**Ankyrin repeat domain-containing protein 50 (ANKRD50), Homo sapiens**

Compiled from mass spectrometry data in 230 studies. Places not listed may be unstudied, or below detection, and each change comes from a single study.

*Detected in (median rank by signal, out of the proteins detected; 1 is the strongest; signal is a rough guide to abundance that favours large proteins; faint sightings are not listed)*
- colon cancer cells | no. 1300 of 6100 (1 study)
- LM2 cells | no. 1500 of 7400 (1 study)
- germinal vesicle oocytes | no. 1400 of 6000 (1 study)
- MCF7 and T47D cells | no. 1600 of 7400 (1 study)
- blastocyst | no. 1600 of 5800 (1 study)
- D283 Med cells | no. 2000 of 9600 (1 study)
- 2-cell embryo | no. 1700 of 6100 (1 study)
- skeletal muscle fibers | no. 1300 of 3200 (1 study)
- MFM223 and MDA-MB-231 cells | no. 1900 of 6900 (1 study)
- HPAC cells | no. 1900 of 6100 (1 study)
- gingival fibroblasts (Homo sapiens with Human alphaherpesvirus 1) | no. 1800 of 5200 (1 study)
- iPSC-derived cortical neurons | no. 1800 of 4600 (1 study)
- MEL202 R625G-DEG cells | no. 2300 of 7900 (1 study)
- SUM159PT cells | no. 2200 of 6800 (2 studies, 1900 to 2500)
- iPSC-derived neural cells | no. 2400 of 8300 (1 study)
- dermal microvascular endothelial cells | no. 2200 of 6500 (1 study)
- cortical organoids | no. 2200 of 6100 (1 study)
- iPSC-derived neuronal cells | no. 2400 of 7600 (1 study)
- giant cell tumor of bone cells | no. 2400 of 7000 (1 study)
- 1321N1 cells | no. 3000 of 11000 (1 study)
- induced neurons | no. 2600 of 7600 (3 studies, 2600 to 4800)
- UM-UC-3 cells | no. 2300 of 5200 (1 study)
- MCF7 cells | no. 2700 of 6700 (14 studies, middle half 2500 to 3900)
- cultured breast cell line | no. 2700 of 6900 (1 study)
- urothelial cells (Homo sapiens with BK polyomavirus) | no. 2900 of 7500 (1 study)
- MIA PaCa-2 cells | no. 2600 of 6100 (8 studies, middle half 1900 to 2900)
- urothelial cells | no. 2900 of 7500 (1 study)
- SW1990 cells | no. 2900 of 7000 (1 study)
- bone marrow mesenchymal stem cells | no. 2900 of 7100 (1 study)
- osteosarcoma cells | no. 2900 of 7100 (1 study)
- OVCAR-8 cells | no. 2900 of 6600 (1 study)
- umbilical vein endothelial cells | no. 2700 of 5900 (3 studies, 1800 to 3000)
- kidney tubular epithelial cells | no. 3400 of 9200 (1 study)
- head and neck squamous cell carcinoma tumor | no. 3500 of 9200 (1 study)
- TIG-3 cells | no. 3000 of 6700 (1 study)
- hTERT RPE-1 cells | no. 3300 of 7800 (2 studies, 3200 to 3300)
- fibroblasts (Homo sapiens with Murine respirovirus) | no. 3200 of 7300 (1 study)
- HUVEC | no. 3000 of 6500 (5 studies, 2000 to 4400)
- fibroblasts | no. 3200 of 7300 (1 study)
- HAP1 cells | no. 3300 of 7600 (5 studies, 2600 to 6200)
- MDA-MB-468 cells | no. 4000 of 11000 (1 study)
- brain endothelial cells | no. 3600 of 8500 (1 study)
- Panc-1 cells | no. 3300 of 7000 (2 studies, 1400 to 5100)
- HFFF-TERT fibroblasts (Homo sapiens with Human betaherpesvirus 5) | no. 3500 of 7800 (1 study)
- BLM cells | no. 3500 of 7700 (1 study)
- embryonic stem cells | no. 3900 of 9300 (2 studies, 3200 to 4500)
- NCI-H1568 cells | no. 3400 of 7200 (1 study)
- HFFF2 cells (Homo sapiens with Human betaherpesvirus 5) | no. 3300 of 6800 (1 study)
- HEK293T cells | no. 3600 of 7800 (5 studies, 2200 to 5400)
- lung microvascular endothelial cells | no. 2700 of 4600 (1 study)
- ARPE-19 cells | no. 3300 of 6600 (2 studies, 2600 to 3900)
- Hs 578T cells | no. 3000 of 5500 (1 study)
- renal proximal tubular epithelial cells | no. 3500 of 7500 (1 study)
- aortic endothelial cells | no. 3800 of 8600 (1 study)
- iPSC-derived cardiomyocytes | no. 4300 of 11000 (1 study)
- fibroblasts (Homo sapiens with human cytomegalovirus) | no. 3300 of 6600 (1 study)
- BT-549 cells | no. 3400 of 7000 (3 studies, 2900 to 3500)
- RKO cells | no. 3300 of 6500 (4 studies, 1500 to 3500)
- lentoid bodies | no. 3800 of 8700 (1 study)
- endothelial cells | no. 2700 of 4300 (1 study)
- HFFF2 cells | no. 3400 of 6700 (1 study)
- cerebral organoids | no. 3600 of 7700 (2 studies, 2500 to 4800)
- renal proximal tubular epithelial cells (Homo sapiens with BK polyomavirus) | no. 3600 of 7500 (1 study)
- A375 cells | no. 3600 of 7400 (6 studies, 2400 to 5100)
- midbrain organoids | no. 3300 of 6300 (1 study)
- coronary artery endothelial cells | no. 2900 of 4800 (2 studies, 2800 to 3000)
- iPSC-derived neurons | no. 3700 of 7500 (2 studies, 3300 to 4000)
- blood outgrowth endothelial cells | no. 3900 of 8300 (1 study)
- LPS141 cells | no. 3900 of 8200 (1 study)
- KBM-7 cells | no. 3700 of 7500 (1 study)
- K562 cells | no. 3700 of 7400 (6 studies, 1200 to 5000)
- Huh7 cells | no. 4500 of 11000 (1 study)
- T47D cells | no. 3300 of 5800 (2 studies, 3100 to 3500)
- ovarian clear cell carcinoma cells | no. 3400 of 6100 (1 study)
- NCI-H1975 cells | no. 3900 of 7900 (1 study)
- MDA-MB-231 cells | no. 3700 of 7300 (8 studies, middle half 3200 to 4200)
- EA.hy926 cells | no. 3900 of 7900 (2 studies, 3600 to 4200)
- GP2d cells | no. 3600 of 6700 (1 study)
- osteoblasts | no. 3700 of 7100 (1 study)
- iPSC-derived dopaminergic neurons | no. 4200 of 8800 (1 study)
- LS180 cells | no. 4600 of 11000 (1 study)
- HT-1080 cells | no. 4100 of 8500 (2 studies, 3600 to 4600)
- Jurkat cells | no. 3900 of 7600 (4 studies, 2300 to 6200)
- cancer-associated fibroblasts | no. 3600 of 6400 (1 study)
- melanoma cells | no. 3900 of 7400 (1 study)
- LX-2 cells | no. 3900 of 7300 (2 studies, 3700 to 4000)
- articular chondrocytes | no. 3800 of 7200 (1 study)
- MRC-5 cells (Homo sapiens with Simian adenovirus Y25 with Severe acute respiratory syndrome coronavirus 2) | no. 3500 of 5900 (1 study)
- brain microvascular endothelial cells | no. 3700 of 6500 (2 studies, 3300 to 4100)
- cancer cell lines | no. 3700 of 6600 (1 study)
- SH-SY5Y cells | no. 4400 of 8900 (6 studies, 3900 to 6100)
- PC-3 cells | no. 4000 of 7500 (3 studies, 2600 to 5500)
- liver endothelial cells | no. 4300 of 8400 (1 study)
- mesenchymal stem cells | no. 3900 of 6900 (2 studies)
- kidney endothelial cells | no. 4300 of 8500 (1 study)
- cardiac endothelial cells | no. 4300 of 8400 (1 study)
- lung endothelial cells | no. 4300 of 8500 (1 study)
- glioma stem cells | no. 4300 of 8500 (2 studies, 2700 to 5900)
- MRC-5 cells | no. 3600 of 5900 (1 study)
- U251 cells | no. 3500 of 5400 (1 study)
- HFFF-TERT fibroblasts (Homo sapiens with human cytomegalovirus) | no. 3600 of 5800 (1 study)
- QBI-293 cells | no. 4000 of 7000 (1 study)
- liver sinusoidal endothelial cells | no. 4000 of 6800 (1 study)
- K029A cells | no. 3900 of 6600 (1 study)
- differentiated neural progenitor cells | no. 3700 of 5900 (1 study)
- OPM-2 cells | no. 4400 of 8100 (1 study)
- MCF10A cells | no. 4500 of 8400 (2 studies, 3300 to 5600)
- SK-MEL-147 cells | no. 4400 of 8000 (1 study)
- mesangial cells | no. 4100 of 6800 (1 study)
- iPSC-derived endothelial cells | no. 4100 of 6700 (1 study)
- cardiac organoids | no. 4000 of 6600 (1 study)
- THP-1 cells | no. 4200 of 7100 (1 study)
- placenta barrier model | no. 4200 of 7000 (1 study)
- OV81.2 cells | no. 4200 of 7200 (1 study)
- SK-MEL-2 cells | no. 4500 of 8000 (1 study)
- SK-MEL-28 cells | no. 5200 of 11000 (1 study)
- telencephalic organoids | no. 3900 of 5900 (1 study)
- COR-L24 cells | no. 4700 of 8500 (1 study)
- HCT116 cells | no. 4400 of 7500 (8 studies, middle half 4100 to 4500)
- iPSC-derived astrocytes (Homo sapiens with JC polyomavirus) | no. 4400 of 7600 (1 study)
- GSC456 glioblastoma stem cells | no. 4300 of 7000 (1 study)
- prostate cancer cells | no. 4700 of 8400 (2 studies, 3000 to 6400)
- endothelial colony forming cells | no. 4700 of 8300 (1 study)
- NB1 cells | no. 4700 of 8300 (2 studies, 3700 to 5800)
- WM239A cells | no. 4400 of 7200 (1 study)
- PSN1 cells | no. 4900 of 8900 (1 study)
- HMy2.C1R cells | no. 4600 of 7700 (1 study)
- U2OS cells | no. 4600 of 7500 (6 studies, 3400 to 6300)
- HEK293 Flp-In cells | no. 4900 of 8400 (1 study)
- glioblastoma cells | no. 4900 of 8700 (2 studies, 4400 to 5500)
- LP-1 cells | no. 4800 of 8100 (1 study)
- BT-20 cells | no. 4800 of 8100 (1 study)
- hepatic stellate cells | no. 4300 of 6400 (1 study)
- BT-474 cells | no. 4200 of 6100 (3 studies, 2400 to 6000)
- induced pluripotent stem cells | no. 4700 of 7700 (6 studies, 4000 to 6300)
- BJ-5ta cells | no. 4300 of 6400 (1 study)
- Flp-In 293 cells | no. 4700 of 7700 (1 study)
- IMR-90 cells | no. 4700 of 7500 (1 study)
- OV231 cells | no. 4700 of 7200 (1 study)
- U-87 MG cells | no. 4900 of 7900 (2 studies, 4200 to 5700)
- organotypic epidermis | no. 4600 of 6700 (1 study)
- HMC3 cells | no. 5100 of 8200 (1 study)
- SU.86.86 cells | no. 5000 of 7900 (1 study)
- HEK293 cells | no. 5300 of 8700 (5 studies, 4600 to 5800)
- embryoid bodies | no. 4800 of 7200 (1 study)
- foreskin fibroblasts | no. 4800 of 7200 (1 study)
- KYSE-270 cells | no. 5300 of 8300 (1 study)
- A549 cells | no. 5300 of 8200 (4 studies, 1600 to 6000)
- THP-1 macrophages (Homo sapiens with Vaccinia virus) | no. 5000 of 7200 (1 study)
- 1BR3-hTERT cells | no. 5100 of 7400 (1 study)
- A2780 cells | no. 5100 of 7300 (1 study)
- TT cells | no. 5400 of 8100 (1 study)
- cholangiocytes | no. 5200 of 7500 (1 study)
- NCI-H2030 cells | no. 5500 of 7900 (1 study)
- A549 cells (Homo sapiens with Influenza A virus) | no. 5800 of 8800 (2 studies, 5800 to 5900)
- HepG2 cells | no. 5600 of 8200 (1 study)
- DLD-1 cells | no. 6100 of 9300 (2 studies, 5500 to 6600)
- HT-29 cells | no. 6000 of 9100 (3 studies, 3100 to 6000)
- JJN-3 cells | no. 5800 of 8400 (1 study)
- colorectal tumor | no. 6900 of 10000 (1 study)

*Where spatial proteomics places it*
- cytosol, including cytoskeleton (UniProt gives endosome) | HCC827 cells, MCF7 cells, NCI-H322 cells, U251 cells
- cytosol (UniProt gives endosome) | U2OS cells, NCI-H2009 cells, iNeurons

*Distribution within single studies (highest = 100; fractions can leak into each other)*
- thyroid cancer cells 100, pleura cancer cell lines 65, soft tissue cancer cell lines 56, central nervous system cancer cell lines 53, down to prostate cancer cell lines 26
- MCF7 cells 100, BT-549 cells 63, HCC70 cells 54, HCC1954 cells 54, down to SK-BR-3 cells 38
- MCF7 cells 100, MDA-MB-157 cells 81, HCC1419 cells 75, HCC38 cells 57, down to SUM149PT cells 43
- RKO cells 100, induced pluripotent stem cells 53, HT-29 cells 45
- COG-LL-402h cells 100, 697 cells 85, RCH-ACV cells 81, MHH-CALL-3 cells 76, down to NALL-1 cells 25
- SK-N-AS cells 100, CAL-33 cells 39, HEK293T cells 21, Jurkat cells 21
- MCF7 cells 100, BLM cells 49, LPS141 cells 43, NCI-H1975 cells 42, down to A431 cells 14
- MIA PaCa-2 cells 100, HPAC cells 38, SW1990 cells 18, PANC-1 cells 13, down to AsPC-1 cells 5

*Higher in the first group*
- human A375 melanoma cells | TYW2 knockout vs wild type | 2.5x (n=6)
- human A673 Ewing sarcoma cells | 3D culture vs 2D adherent culture, control shGFP cells | 1.6x (n=3)
- human Calu-3 cells | SARS-CoV-2 infection (24 h) vs mock | 1.5x (n=3)
- brain microvessels isolated from post-mortem human cortex | development group (neonates and infants) vs children and adults | 4.5x (n=10)
- 10-week cortical organoids differentiated from human induced pluripotent stem cells vs human induced pluripotent stem cells (UCLiOO017-A-1 line) | cortical organoids (IDMA medium) vs undifferentiated iPSCs | 3.8x (n=3)
- 10-week cortical organoids differentiated from human induced pluripotent stem cells vs human induced pluripotent stem cells (UCLiOO017-A-1 line) | cortical organoids (BrainPhys medium) vs undifferentiated iPSCs | 2.3x (n=3)
- human neural stem cells differentiated in culture for 14 days vs human neural stem cells in culture | 14 days of differentiation (PBS) vs undifferentiated | 1.6x (n=3)
- human HCCLM3 hepatocellular carcinoma cells | TGFB1 (10 ng/mL, 48 h) vs untreated | quantified only in TGFB1 (n=3)
- induced hepatocytes differentiated from human iPSCs in culture vs human induced pluripotent stem cells | induced hepatocytes vs iPSCs, both control | 1.6x (n=5)
- human hiPSC-derived Ngn2-induced neurons vs human hiPSCs | Ngn2-induced neurons (18 days) vs hiPSCs | 6.4x (n=2)
- H9 human embryonic stem cells differentiating into induced neurons by NGN2 induction | day 4 vs day 0 of neuronal differentiation | 1.4x (n=2)
- H9 human embryonic stem cells differentiating into induced neurons by NGN2 induction | day 6 vs day 0 of neuronal differentiation | 1.4x (n=2)
- H9 human embryonic stem cells differentiating into induced neurons by NGN2 induction | day 8 vs day 0 of neuronal differentiation | 2.4x (n=2)
- H9 human embryonic stem cells differentiating into induced neurons by NGN2 induction | day 10 vs day 0 of neuronal differentiation | 2.9x (n=2)
- H9 human embryonic stem cells differentiating into induced neurons by NGN2 induction | day 12 vs day 0 of neuronal differentiation | 2.5x (n=2)
- human iPSC-derived cells carrying doxycycline-inducible NGN2, cultured feeder-free | day 7 of neuronal induction vs undifferentiated iPSCs | 3.8x (n=3)
- human iPSC-derived cells carrying doxycycline-inducible NGN2, cultured feeder-free | day 14 of neuronal induction vs undifferentiated iPSCs | 5.3x (n=3)
- human iPSC-derived cardiomyocytes | day 60 vs day 5 of maturation, cTnC D65A mutant | quantified only in D65A day 60 flat (n=3)
- human induced pluripotent stem cells differentiated into keratinocytes in culture | day 17 of differentiation vs day 0 | 2x (n=5)
- human KOLF2.1J iPSCs differentiated into neurons in culture | day 7 of neuronal differentiation vs undifferentiated iPSCs | 3.3x (n=5)
- human KOLF2.1J iPSCs differentiated into neurons in culture | day 10 of neuronal differentiation vs undifferentiated iPSCs | 3.8x (n=5)
- human KOLF2.1J iPSCs differentiated into neurons in culture | day 14 of neuronal differentiation vs undifferentiated iPSCs | 4.7x (n=5)
- human KOLF2.1J iPSCs differentiated into neurons in culture | day 21 of neuronal differentiation vs undifferentiated iPSCs | 4.6x (n=5)
- human KOLF2.1J iPSCs differentiated into neurons in culture | day 28 of neuronal differentiation vs undifferentiated iPSCs | 5.2x (n=5)
- human Ff-I01 iPSCs differentiated into hepatocyte-like cells in 2D culture | day 13 of differentiation vs day 0 iPSCs | 1.7x (n=3)
- human Ff-I01 iPSCs differentiated into hepatocyte-like cells in 2D culture | day 21 of differentiation vs day 0 iPSCs | 1.6x (n=3)
- human JMSU1 bladder cancer cells | erdafitinib-resistant vs parental | 2.2x (n=3)
- human K029A melanoma cells | chronic BRAF-inhibitor resistant vs parental, both DMSO-treated | 3.8x (n=3)
- human LUHMES cells differentiated towards neurons in culture | day 15 of differentiation vs day 0, wild type | quantified only in WT day 15 (n=3)
- human MCF-7 breast cancer cells | FGF4 (24 h) vs control | 1.9x (n=3)
- human ReNcell neural stem cells differentiated into neurons | day 8 vs day 0 of neuronal induction, 2D culture | 1.6x (n=2)
- human ReNcell neural stem cells differentiated into neurons | day 18 vs day 0 of neuronal induction, 2D culture | 1.5x (n=2)
- human ReNcell neural stem cells differentiated into neurons | day 8 vs day 0 of neuronal induction, 3D culture | 1.5x (n=2)
- human ReNcell neural stem cells differentiated into neurons | day 18 vs day 0 of neuronal induction, 3D culture | 1.6x (n=2)
- human SH-SY5Y neuroblastoma cells | differentiated vs undifferentiated, wild type | 2.5x (n=3)
- human SK-N-BE2 neuroblastoma cells | VZV infection (48 h) vs uninfected | 1.5x (n=12)
- human U251 glioblastoma cells | 10 µM L41 (72 h) vs untreated | 1.6x (n=3)

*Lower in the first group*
- BRAF-inhibitor-resistant human A375R melanoma cells selected with PLX4032 | CR-1-31-B (10 nM, 36 h) vs DMSO | 1.6x (n=4)
- cultured human cells | FBL knockdown vs scrambled control, 48 h | 1.4x (n=3)
- adipocytes differentiated in culture from stromal vascular fraction cells of human subcutaneous adipose tissue | rosiglitazone vs solvent control | quantified only in solvent (n=7)
- human gingival fibroblasts cultured in vitro | HSV-1 infection 72 h vs 0 h | 1.8x (n=3)
- human HEK293T cells | HBO1 overexpression vs empty vector | quantified only in vector control (n=3)
- human Huh7 cells | 10 µM DUBTAC A1 (48 h) vs DMSO | 1.6x (n=3)
- proliferative early-passage human IMR90 lung fibroblasts | Inflachromene (5 days) vs untreated | 1.6x (n=3)
- proliferative early-passage human IMR90 lung fibroblasts | serum starvation (0.01% FBS, 1 day) vs complete medium | 1.5x (n=3)
- small extracellular vesicles from the supernatant of human iPSC-derived astrocytes | TNFα and IL-1β stimulation (14 days) vs unstimulated | 3.7x (n=5)
- human MCF7 breast cancer cells | tamoxifen-resistant (TAMR) vs parental, both serum-starved and unstimulated | 1.5x (n=3)
- human MDA-MB-231 breast cancer cells | palbociclib (7 days) vs DMSO, in serum-containing medium | 1.5x (n=2)
- human MDA-MB-231 triple-negative breast cancer cells | radioresistant vs parental (radiosensitive) | 2x (n=3)
- human MM.1S multiple myeloma cells | E14 (1 µM, 18 h) vs DMSO | 1.6x (n=4)
- human PaTu-8988T pancreatic cancer cells | 5 uM brequinar (24 h) vs DMSO | 1.4x (n=3)
- human RPE1 cells arrested in G1 with palbociclib | enlarged cells vs contact-inhibited cells, both in palbociclib for 6 days | 1.5x (n=3)
- human SW1222 colorectal cancer cells | hypoxia vs normoxia, both at pH 7.4 | 1.6x (n=3)
- human SW620 colorectal adenocarcinoma cells vs human SW480 colorectal adenocarcinoma cells | SW620 vs SW480 cells | 1.6x (n=3)

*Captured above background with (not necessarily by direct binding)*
- PhastID proximity-labeling streptavidin pull-downs from human A549 cells | wild-type KRAS PhastID pull-down vs no-bait control | 9x (n=3)
- PhastID proximity-labeling streptavidin pull-downs from human A549 cells | KRAS G12C PhastID pull-down vs no-bait control | 29x (n=3)
- streptavidin pull-downs from human Flp-In T-REx HEK293 cells expressing BirA* fusion proteins, treated with tetracycline and biotin | EPHB6-BirA*-FLAG pull-down vs YFP-BirA*-FLAG control | quantified only in EPHB6 bait (n=3)
- streptavidin pull-downs of biotinylated proteins from human HEK-293T cells expressing BioID2 | BioID2-MAP4K4 (N-terminal fusion) pull-down vs BioID2 alone | quantified only in N-term MAP4K4 (n=3)

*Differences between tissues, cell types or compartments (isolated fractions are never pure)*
- Homo sapiens | immortalized HCMEC/D3 cells vs primary HBMVEC | 2.7x lower (n=3)
- Homo sapiens | HUVECs vs iPSCs | 2.7x higher (n=3)
- extracellular vesicles from conditioned medium of human Jurkat cells | 100,000 g pellet vs 10,000 g pellet | 2.1x higher (n=3)
- Homo sapiens | RKO cells vs iPSCs | 1.9x higher (n=3)

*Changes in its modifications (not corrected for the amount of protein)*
- S1111 phosphorylation (Q9ULJ7): human cardiac myocytes (HCM) in culture | 10% serum (10 min) vs untreated | 1.5x lower (n=4)
- S1135 phosphorylation (Q9ULJ7): human MIA PaCa-2 cells | 10% serum (10 min) vs untreated | 16x higher (n=4)
- S1163 phosphorylation (Q9ULJ7): human OVCAR5 ovarian cancer cells | cisplatin for 24 h vs untreated, V5-CT45 cells | 2.6x higher (n=4)
- S1165 phosphorylation (Q9ULJ7): human BT-474 cells | 10% serum (10 min) vs untreated | 18x lower (n=4)
- S1167 phosphorylation (Q9ULJ7): human OVCAR5 ovarian cancer cells | cisplatin for 24 h vs untreated, V5-CT45 cells | 2.6x higher (n=4)
- S1183 phosphorylation (Q9ULJ7): human BL-2 Burkitt lymphoma cells | 30 min anti-IgM stimulation vs unstimulated, both with DMSO solvent | 1.8x higher (n=2)
- S1183 phosphorylation (Q9ULJ7): human PANC-1 pancreatic carcinoma cells | vvDD-IL2 vaccinia virus infection vs mock | 1.5x lower (n=4)
- S1222 phosphorylation (Q9ULJ7): human cardiac myocytes (HCM) in culture | 10% serum (10 min) vs untreated | 1.6x lower (n=4)
- S1261 phosphorylation (Q9ULJ7): human MIA PaCa-2 cells | 10% serum (10 min) vs untreated | 2.4x lower (n=4)
- S1261 phosphorylation (Q9ULJ7): human ML-1 cells | 10% serum (10 min) vs untreated | 1.7x lower (n=4)
- S1352 phosphorylation (Q9ULJ7): human BT-474 cells | 10% serum (10 min) vs untreated | 4.7x lower (n=4)
- S1352 phosphorylation (Q9ULJ7): human retinal pigment epithelial cells | okadaic acid vs untreated | 1.5x higher (n=3)
- S1352 phosphorylation (Q9ULJ7): human RPE-1 retinal pigment epithelial cells | kinase-dead DYRK1A(K188R)-SFB vs wild-type DYRK1A-SFB overexpression | 1.3x higher (n=4)
- S1400 phosphorylation (Q9ULJ7): human MIA PaCa-2 cells | 10% serum (10 min) vs untreated | 38x lower (n=4)